PS 40:1

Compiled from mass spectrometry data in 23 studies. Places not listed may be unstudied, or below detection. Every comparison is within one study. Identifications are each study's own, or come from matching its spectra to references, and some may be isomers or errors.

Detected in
* sciatic nerve (Mus musculus) — 3 studies
* cerebral cortex (Mus musculus) — 3 studies
* liver (Mus musculus) — 3 studies
* brain (Mus musculus) — 2 studies
* basal ganglia (Mus musculus) — 2 studies
* cerebellum (Mus musculus) — 2 studies
* hippocampus (Mus musculus) — 2 studies
* hypothalamus (Mus musculus) — 2 studies
* medulla (Mus musculus) — 2 studies
* midbrain (Mus musculus) — 2 studies
* pons (Mus musculus) — 2 studies
* thalamus (Mus musculus) — 2 studies
* leaf (Arabidopsis thaliana) — 1 study
* root (Arabidopsis thaliana) — 1 study
* GSC 8-11 cells (Homo sapiens) — 1 study
* BT-549 cells (Homo sapiens) — 1 study
* HCT116 cells (Homo sapiens) — 1 study
* brain organoids (Homo sapiens) — 1 study
* HEK293T cells (Homo sapiens) — 1 study
* blood plasma (Mus musculus) — 1 study
* retina (Mus musculus) — 1 study
* dorsal root ganglion (Mus musculus) — 1 study
* skeletal muscle (Mus musculus) — 1 study
* RAW264.7 cells (Mus musculus) — 1 study
* olfactory bulb (Mus musculus) — 1 study
* CH12 cells (Mus musculus) — 1 study
* lung airways (Mus musculus) — 1 study
* spinal cord (Mus musculus) — 1 study
* blood serum (Mus musculus) — 1 study
* heart (Mus musculus) — 1 study
* supraspinatus muscle (Rattus norvegicus) — 1 study
* colon (Rattus norvegicus) — 1 study
* intestinal neoplasm (Rattus norvegicus) — 1 study

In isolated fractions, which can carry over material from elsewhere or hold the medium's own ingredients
* RAW264.7 cells, mitochondria (Mus musculus) — 1 study
* RAW264.7 cells, plasma membrane (Mus musculus) — 1 study
* skeletal muscle, mitochondria (Mus musculus) — 1 study

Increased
* human HCT 116 colon carcinoma cells | outer layer of 3D spheroid vs 2D monolayer | 1.8× (n=4)

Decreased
* human BT-549 breast cancer cells | eleostearic acid (25 µM, 8 h) vs vehicle, both with non-targeting siRNA | 1.5× (n=3)
* spinal cord of Plp1-iCKO-Myrf mice | Cre-positive (Myrf loss) vs Cre-negative, 12 weeks after tamoxifen | 1.9× (n=5)
* spinal cord of Plp1-iCKO-Myrf mice | Cre-positive (Myrf loss) vs Cre-negative, 18 weeks after tamoxifen | 1.6× (n=8)